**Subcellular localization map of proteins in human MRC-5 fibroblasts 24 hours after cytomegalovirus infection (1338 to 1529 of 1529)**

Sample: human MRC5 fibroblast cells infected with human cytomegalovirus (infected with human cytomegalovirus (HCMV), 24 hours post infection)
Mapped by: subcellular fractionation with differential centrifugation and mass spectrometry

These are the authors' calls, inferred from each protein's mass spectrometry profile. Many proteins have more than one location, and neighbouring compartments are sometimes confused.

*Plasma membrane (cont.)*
Gene,Description,Note
CD44,CD44 antigen,
CD46,Membrane cofactor protein,annotated in UniProt as cytoplasmic vesicle and secretory vesicle
CD47,Leukocyte surface antigen CD47,
CD55,Complement decay-accelerating factor,
CD59,CD59 glycoprotein,
CD81,CD81 antigen,
CD99L2,CD99 antigen-like protein 2,
CDCP1,CUB domain-containing protein 1,
CDH11,Cadherin-11,
CHP1,Calcineurin B homologous protein 1,
CLDND1,Claudin domain-containing protein 1,
CLTB,Clathrin light chain B,annotated in UniProt as cytoplasmic vesicle membrane and membrane
CLTC,Clathrin heavy chain 1,annotated in UniProt as cytoplasmic vesicle membrane and membrane
CNP,"2',3'-cyclic-nucleotide 3'-phosphodiesterase",
CSNK1G1,Casein kinase I isoform gamma-1,annotated in UniProt as cytoplasm
CSNK1G2,Casein kinase I isoform gamma-2,annotated in UniProt as cytoplasm and cell cortex
CSPG4,Chondroitin sulfate proteoglycan 4,
CSRP2,Cysteine and glycine-rich protein 2,annotated in UniProt as nucleus
CTNNA1,Catenin alpha-1,
CTNNB1,Catenin beta-1,
CTNND1,Catenin delta-1,
CYBRD1,Plasma membrane ascorbate-dependent reductase CYBRD1,
DAB2,Disabled homolog 2,annotated in UniProt as cytoplasm and cytoplasmic vesicle
DAG1,Dystroglycan 1,
DCUN1D3,DCN1-like protein 3,
DDR2,Discoidin domain-containing receptor 2,
DLG1,Disks large homolog 1,
DPP4,Dipeptidyl peptidase 4,
DSG2,Desmoglein-2,
EGFR,Epidermal growth factor receptor,
EMP3,Epithelial membrane protein 3,
ENG,Endoglin,
ENPP1,Ectonucleotide pyrophosphatase/phosphodiesterase family member 1,
EPB41L2,Band 4.1-like protein 2,
EPB41L3,Band 4.1-like protein 3,
EPB41L5,Band 4.1-like protein 5,
EPHA2,Ephrin type-A receptor 2,
EPHB2,Ephrin type-B receptor 2,
ERBIN,Erbin,
EXOC1,Exocyst complex component 1,
EXOC2,Exocyst complex component 2,annotated in UniProt as midbody and midbody ring
EXOC3,Exocyst complex component 3,annotated in UniProt as cytoplasm and perinuclear region
EXOC4,Exocyst complex component 4,annotated in UniProt as midbody and midbody ring
EXOC6B,Exocyst complex component 6B,
EXOC8,Exocyst complex component 8,annotated in UniProt as cytoplasm and perinuclear region
F3,Tissue factor,
FAM234A,Protein FAM234A,
FAP,Prolyl endopeptidase FAP,
FARP1,"FERM, ARHGEF and pleckstrin domain-containing protein 1",
FAS,Tumor necrosis factor receptor superfamily member 6,
FLNA,Filamin-A,annotated in UniProt as cytoplasm and cell cortex
FLNB,Filamin-B,annotated in UniProt as cytoplasm and cell cortex
FLOT1,Flotillin-1,
FLOT2,Flotillin-2,
GLIPR2,Golgi-associated plant pathogenesis-related protein 1,annotated in UniProt as Golgi
GNA11,Guanine nucleotide-binding protein subunit alpha-11,
GNA13,Guanine nucleotide-binding protein subunit alpha-13,
GNAI1,Guanine nucleotide-binding protein G(i) subunit alpha-1,
GNAI2,Guanine nucleotide-binding protein G(i) subunit alpha-2,
GNAI3,Guanine nucleotide-binding protein G(i) subunit alpha-3,
GNAQ,Guanine nucleotide-binding protein G(q) subunit alpha,
GNAS,Guanine nucleotide-binding protein G(s) subunit alpha isoforms short,
GNB1,Guanine nucleotide-binding protein G(I)/G(S)/G(T) subunit beta-1,
GNB2,Guanine nucleotide-binding protein G(I)/G(S)/G(T) subunit beta-2,
GNB4,Guanine nucleotide-binding protein subunit beta-4,
GNG12,Guanine nucleotide-binding protein G(I)/G(S)/G(O) subunit gamma-12,
GNG2,Guanine nucleotide-binding protein G(I)/G(S)/G(O) subunit gamma-2,
GNG5,Guanine nucleotide-binding protein G(I)/G(S)/G(O) subunit gamma-5,
GOLGA7,Golgin subfamily A member 7,annotated in UniProt as Golgi
GYPC,Glycophorin-C,
HIP1,Huntingtin-interacting protein 1,annotated in UniProt as cytoplasm and nucleus
HIP1R,Huntingtin-interacting protein 1-related protein,annotated in UniProt as cytoplasm and perinuclear region
HLA-B,"HLA class I histocompatibility antigen, B alpha chain",
HRAS,GTPase HRas,
ICAM1,Intercellular adhesion molecule 1,
INPP5A,Inositol polyphosphate-5-phosphatase A,
IQGAP1,Ras GTPase-activating-like protein IQGAP1,
IQGAP2,Ras GTPase-activating-like protein IQGAP2,
ITGA1,Integrin alpha-1,
ITGA11,Integrin alpha-11,
ITGA2,Integrin alpha-2,
ITGA3,Integrin alpha-3,
ITGA5,Integrin alpha-5,
ITGA6,Integrin alpha-6,
ITGAV,Integrin alpha-V,
ITGB1,Integrin beta-1,
ITGB6,Integrin beta-6,
JAK1,Tyrosine-protein kinase JAK1,annotated in UniProt as endomembrane system
JAM3,Junctional adhesion molecule C,
JUP,Junction plakoglobin,
KIDINS220,Kinase D-interacting substrate of 220 kDa,
KRAS,GTPase KRas,
LGALS3,Galectin-3,
LGALS8,Galectin-8,annotated in UniProt as cytoplasmic vesicle and cytoplasm
LIMA1,LIM domain and actin-binding protein 1,
LIMS1,LIM and senescent cell antigen-like-containing domain protein 1,
LIN7C,Protein lin-7 homolog C,
LPAR1,Lysophosphatidic acid receptor 1,
LRRC8A,Volume-regulated anion channel subunit LRRC8A,
LRRC8C,Volume-regulated anion channel subunit LRRC8C,
LYN,Tyrosine-protein kinase Lyn,
MAP1B,Microtubule-associated protein 1B,annotated in UniProt as cytoplasm and cytoskeleton
MCAM,Cell surface glycoprotein MUC18,
MME,Neprilysin,
MPRIP,Myosin phosphatase Rho-interacting protein,annotated in UniProt as cytoplasm and cytoskeleton
MYO1B,Unconventional myosin-Ib,
NECTIN3,Nectin-3,
NF2,Merlin,annotated in UniProt as cell projection and filopodium membrane
NHERF2,Na(+)/H(+) exchange regulatory cofactor NHE-RF2,
NPTN,Neuroplastin,
NRAS,GTPase NRas,
NT5E,5'-nucleotidase,
NUMB,Protein numb homolog,
OCC1,Overexpressed in colon carcinoma 1 protein,
PALM,Paralemmin-1,
PALS2,Protein PALS2,
PANX1,Pannexin-1,
PARVA,Alpha-parvin,
PDGFRB,Platelet-derived growth factor receptor beta,
PI4KA,Phosphatidylinositol 4-kinase alpha,
PICALM,Phosphatidylinositol-binding clathrin assembly protein,
PIEZO1,Piezo-type mechanosensitive ion channel component 1,
PIP4K2A,Phosphatidylinositol 5-phosphate 4-kinase type-2 alpha,
PLAUR,Urokinase plasminogen activator surface receptor,
PLCB4,"1-phosphatidylinositol 4,5-bisphosphate phosphodiesterase beta-4",
PLSCR1,Phospholipid scramblase 1,
PLXNB2,Plexin-B2,
PPP1CA,Serine/threonine-protein phosphatase PP1-alpha catalytic subunit,annotated in UniProt as cytoplasm and nucleus
PPP1R12A,Protein phosphatase 1 regulatory subunit 12A,annotated in UniProt as cytoplasm and cytoskeleton
PRNP,Major prion protein,
PSEN1,Presenilin-1,
PTK7,Inactive tyrosine-protein kinase 7,
PTPRA,Receptor-type tyrosine-protein phosphatase alpha,
PTPRK,Receptor-type tyrosine-protein phosphatase kappa,
PVR,Poliovirus receptor,
RAB23,Ras-related protein Rab-23,
RAB35,Ras-related protein Rab-35,
RAC1,Ras-related C3 botulinum toxin substrate 1,
RAI14,Ankycorbin,
RALA,Ras-related protein Ral-A,
RALB,Ras-related protein Ral-B,
RAP1A,Ras-related protein Rap-1A,
RAP1B,Ras-related protein Rap-1b,
RAP2B,Ras-related protein Rap-2b,annotated in UniProt as recycling endosome membrane
RAP2C,Ras-related protein Rap-2c,annotated in UniProt as cytoplasm and recycling endosome membrane
RECK,Reversion-inducing cysteine-rich protein with Kazal motifs,
RFTN1,Raftlin,
RGS20,Regulator of G-protein signaling 20,
RP2,Protein XRP2,
RRAS,Ras-related protein R-Ras,
RRAS2,Ras-related protein R-Ras2,
RSU1,Ras suppressor protein 1,
SCRIB,Protein scribble homolog,
SEMA7A,Semaphorin-7A,
SEPTIN11,Septin-11,annotated in UniProt as cytoplasm and cytoskeleton
SEPTIN2,Septin-2,annotated in UniProt as cytoplasm and cytoskeleton
SEPTIN7,Septin-7,annotated in UniProt as cytoplasm and chromosome
SEPTIN9,Septin-9,annotated in UniProt as cytoplasm and cytoskeleton
SGCD,Delta-sarcoglycan,
SH3BP4,SH3 domain-binding protein 4,
SIRPA,Tyrosine-protein phosphatase non-receptor type substrate 1,
SLC12A7,Solute carrier family 12 member 7,
SLC16A1,Monocarboxylate transporter 1,
SLC16A3,Monocarboxylate transporter 4,
SLC1A5,Neutral amino acid transporter B(0),
SLC2A1,"Solute carrier family 2, facilitated glucose transporter member 1",
SLC2A3,"Solute carrier family 2, facilitated glucose transporter member 3",
SLC30A1,Proton-coupled zinc antiporter SLC30A1,
SLC3A2,Amino acid transporter heavy chain SLC3A2,
SLC4A2,Anion exchange protein 2,
SLC7A5,Large neutral amino acids transporter small subunit 1,
SNAP23,Synaptosomal-associated protein 23,
SNTB2,Beta-2-syntrophin,
SPECC1,Cytospin-B,annotated in UniProt as nucleus and membrane
SPTBN1,"Spectrin beta chain, non-erythrocytic 1",
STX1B,Syntaxin-1B,
STX4,Syntaxin-4,
STXBP1,Syntaxin-binding protein 1,annotated in UniProt as cytoplasm and cytosol
STXBP3,Syntaxin-binding protein 3,
TBC1D10A,TBC1 domain family member 10A,annotated in UniProt as cell projection and microvillus
TBC1D10B,TBC1 domain family member 10B,
THY1,Thy-1 membrane glycoprotein,
TLN1,Talin-1,
TMEM119,Transmembrane protein 119,
TMEM47,Transmembrane protein 47,
TNKS1BP1,182 kDa tankyrase-1-binding protein,annotated in UniProt as nucleus and cytoplasm
TRIM23,E3 ubiquitin-protein ligase TRIM23,annotated in UniProt as cytoplasm and endomembrane system
TRIOBP,TRIO and F-actin-binding protein,annotated in UniProt as nucleus and cytoplasm
UACA,Uveal autoantigen with coiled-coil domains and ankyrin repeats,annotated in UniProt as nucleus and cytoplasm
UTRN,Utrophin,
VAMP5,Vesicle-associated membrane protein 5,
YES1,Tyrosine-protein kinase Yes,